# Caenorhabditis elegans Cystatin domain-containing protein (CELE_T28D6.3) [O18156]

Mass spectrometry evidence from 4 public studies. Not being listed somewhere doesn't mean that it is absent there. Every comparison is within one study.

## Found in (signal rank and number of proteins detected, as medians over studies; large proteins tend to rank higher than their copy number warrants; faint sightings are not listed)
- whole body | #1400 of 5100 (2 studies, 1000 to 1800)
- whole animal | #4000 of 6000 (1 study)

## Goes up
- UV-B (60 mJ/cm2, 6 h) vs mock treatment, in whole L1 larvae of Caenorhabditis elegans (wild type N2): 1.6x (n=5)
- UV-B (60 mJ/cm2, 6 h) vs mock treatment, in whole L1 larvae of Caenorhabditis elegans lin-52(n771) mutants: 2.1x (n=5)
- adult day 12 vs adult day 2, both control RNAi, in whole adult Caenorhabditis elegans worms fed E. coli HT115: 2x (n=5)

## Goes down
- tif-1A RNAi vs control RNAi at adult day 12, in whole adult Caenorhabditis elegans worms fed E. coli HT115: 1.6x (n=5)
- ncl-1 RNAi vs control RNAi at adult day 12, in whole adult Caenorhabditis elegans worms fed E. coli HT115: 1.6x (n=5)